**Danio rerio leo1 (RNA polymerase-associated protein LEO1)**

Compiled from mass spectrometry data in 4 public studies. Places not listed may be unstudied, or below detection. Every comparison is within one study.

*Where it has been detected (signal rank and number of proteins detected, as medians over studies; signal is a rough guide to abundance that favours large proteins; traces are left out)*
* PAC2 cells	no. 1400 of 6400 (1 study)
* larval trunk	no. 2500 of 5700 (1 study)
* embryo	no. 3700 of 7700 (1 study)
* larva	no. 3400 of 6000 (1 study)

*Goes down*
* zebrafish PAC2 embryonic cell line cultured cells; day 18 (early stationary phase) vs day 7 (mid-exponential phase): 1.8-fold (n=3)